Drosophila melanogaster Glys (Glycogen [starch] synthase) [Q9VFC8]

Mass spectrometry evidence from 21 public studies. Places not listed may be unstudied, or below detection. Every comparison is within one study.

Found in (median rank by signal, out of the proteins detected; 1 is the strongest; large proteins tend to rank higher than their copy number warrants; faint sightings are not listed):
  whole body: no. 260 of 2500 (4 studies, 76 to 530)
  prepupa: no. 460 of 6900 (1 study)
  preblastoderm embryo extract: no. 310 of 2500 (1 study)
  head: no. 450 of 4600 (4 studies, 280 to 540)
  larva: no. 640 of 5100 (2 studies, 480 to 800)
  flight muscle: no. 520 of 2200 (1 study)
  embryo: no. 620 of 1600 (1 study)
  S2R+ cells: no. 1100 of 4200 (1 study)
  female reproductive tract: no. 770 of 1700 (1 study)
  S2 cells (Drosophila melanogaster with Cricket paralysis virus): no. 900 of 1400 (1 study)
  testis: no. 1900 of 5700 (1 study)
  S2 cells: no. 910 of 1400 (1 study)
  midgut: no. 1200 of 1900 (2 studies, 940 to 1500)

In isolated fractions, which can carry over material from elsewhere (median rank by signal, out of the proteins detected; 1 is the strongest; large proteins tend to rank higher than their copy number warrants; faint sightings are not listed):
  L2-4 cells, final pellet: no. 550 of 3300 (1 study)
  L2-4 cells, chromatin: no. 730 of 3400 (1 study)
  L2-4 cells, cytoplasm: no. 830 of 3300 (1 study)

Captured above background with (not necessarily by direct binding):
  NeutrAvidin pull-downs of biotinylated proteins from fat body of Drosophila melanogaster larvae 0 h after wing imaginal disc ablation; cytosolic V5-TurboID vs lacZ without TurboID: 2.9-fold (n=3)
  oligo-dT polyA+ RNA pull-downs from Drosophila S2 cells; UV crosslinked vs non-crosslinked: quantified only in UV (n=3)
  oligo-dT polyA+ RNA pull-downs from Drosophila S2 cells; formaldehyde crosslinked vs non-crosslinked: quantified only in FA (n=3)